Eukaryotic translation initiation factor 5A-1 (HYP2) in Saccharomyces cerevisiae

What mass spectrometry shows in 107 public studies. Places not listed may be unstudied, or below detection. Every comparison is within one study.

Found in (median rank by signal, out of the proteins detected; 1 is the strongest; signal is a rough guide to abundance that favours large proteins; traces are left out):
- colonies | #85 of 2500 (1 study)
- cultured cells | #110 of 2800 (91 studies, middle half 56 to 180)
- meiotic cells | #110 of 2600 (1 study)
- yeast bread (Triticum aestivum with Saccharomyces cerevisiae) | #200 of 1400 (1 study)

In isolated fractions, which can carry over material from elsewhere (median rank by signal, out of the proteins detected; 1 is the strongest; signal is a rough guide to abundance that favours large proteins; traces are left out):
- cultured cells, 12,000 g pellet | #14 of 3600 (1 study)
- cultured cells, 24,000 g pellet | #15 of 3400 (1 study)
- cultured cells, 6,000 g pellet | #19 of 4000 (1 study)
- cultured cells, cytosol | #20 of 2600 (1 study)
- cultured cells, 78,000 g pellet | #23 of 2800 (1 study)
- cultured cells, 3,000 g pellet | #51 of 3900 (1 study)
- cultured cells, 1,000 g pellet | #56 of 3900 (1 study)
- cultured cells, soluble fraction | #95 of 2200 (4 studies, 40 to 120)
- cultured cells, mitochondria | #110 of 3000 (3 studies, 70 to 170)
- cultured cells, insoluble fraction | #130 of 3000 (2 studies, 73 to 190)
- cultured cells, ribosomes | #130 of 1900 (1 study)
- cultured cells, nucleus | #190 of 3400 (2 studies, 55 to 330)
- cultured cells, crude membranes | #200 of 3500 (1 study)
- cultured cells, monosome fraction F1 | #120 of 1000 (1 study)
- cultured cells, polysome fraction F2 (disomes) | #170 of 920 (1 study)
- cultured cells, polysome fraction F4 | #180 of 810 (1 study)
- cultured cells, polysome fraction F3 | #210 of 840 (1 study)
- cultured cells, chromatin | #670 of 4300 (2 studies, 490 to 840)

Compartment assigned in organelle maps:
- cytosol | yeast cells

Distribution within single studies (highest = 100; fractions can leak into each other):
- fractions of cultured cells: crude membranes 100, whole 66, ER membranes, Rtn1 immunoisolation 36, carbonate-washed membranes 7
- fractions of cultured cells: 100 kDa filter retentate 100, 30 kDa filter retentate 48, 50 kDa filter retentate 37
- fractions of cultured cells: 78,000 g pellet 100, 24,000 g pellet 46, cytosol 46, 12,000 g pellet 31, down to 3,000 g pellet 20

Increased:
- sucrose gradient fractions of formaldehyde-crosslinked cytoplasmic extracts from Saccharomyces cerevisiae BY4741 cells; 0.45 mM H2O2 (15 min) vs untreated, monosome fraction: 7.2x (n=4)
- sucrose gradient fractions of formaldehyde-crosslinked cytoplasmic extracts from Saccharomyces cerevisiae BY4741 cells; 10 mM 3-AT (15 min) vs untreated, monosome fraction: 9.1x (n=4)
- mitochondria isolated from Saccharomyces cerevisiae YPH499 cells; 37 °C vs 23 °C in wild type: 1.7x (n=4)

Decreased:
- Saccharomyces cerevisiae BY4741 cells grown in YPD; 41°C for 4 h vs 25°C, in wild-type: 2x (n=3)
- Saccharomyces cerevisiae BY4741 cells grown in YPD; tif51A-3 eIF5A mutant vs wild-type, both at 25°C: 2.6x (n=3)
- whole-cell homogenate of Saccharomyces cerevisiae (strain SSY122) cells grown in SCD medium; 8 mM DTT (2 h) vs untreated: 1.6x (n=3)

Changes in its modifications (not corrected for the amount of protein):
- S2 phosphorylation (P23301): Saccharomyces cerevisiae BY4741 cells; starvation vs exponential growth: 23x lower (n=2)
- S74 phosphorylation (P23301): Saccharomyces cerevisiae cells grown in synthetic dextrose complete medium; rim15 deletion vs wild type, both treated with rapamycin for 1 h: 2.5x higher (n=3)
- S74 phosphorylation (P23301): Saccharomyces cerevisiae cells grown in SD medium; 8 days of starvation vs exponential growth, both untreated: 6.1x higher (n=3)
- S74 phosphorylation (P23301): Saccharomyces cerevisiae cells grown in SD medium; heat shock vs exponential growth, both untreated: 5.9x higher (n=3)
- S74 phosphorylation (P23301): Saccharomyces cerevisiae BY4741 cells; starvation vs exponential growth: quantified only in Exponential (n=2)
- T7 phosphorylation (P23301): Saccharomyces cerevisiae wild-type cells grown in synthetic dextrose complete medium; nitrogen starvation vs exponential growth, wild type: 2x lower (n=6)
- Y19 phosphorylation (P23301): Saccharomyces cerevisiae wild-type cells grown in synthetic dextrose complete medium; nitrogen starvation vs exponential growth, wild type: 1.9x higher (n=6)